Streptococcus pneumoniae pyrH, Uridylate kinase

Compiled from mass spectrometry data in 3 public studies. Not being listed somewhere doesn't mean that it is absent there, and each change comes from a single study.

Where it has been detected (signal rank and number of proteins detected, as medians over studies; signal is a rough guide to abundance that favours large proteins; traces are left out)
• cultured cells; no. 270 of 1000 (3 studies, 260 to 370)

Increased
• RPMI with glucose vs serum [cultures of Streptococcus pneumoniae strain 180-15]: 1.8x (n=6)
• RPMI with galactose vs serum [cultures of Streptococcus pneumoniae strain 180-15]: 1.7x (n=6)
• RPMI with galactose vs serum [cultures of Streptococcus pneumoniae strain 180-2]: 2.2x (n=6)
• RPMI with glucose vs serum [cultures of Streptococcus pneumoniae strain 4496]: 2x (n=6)
• RPMI with galactose vs serum [cultures of Streptococcus pneumoniae strain 4496]: 2x (n=6)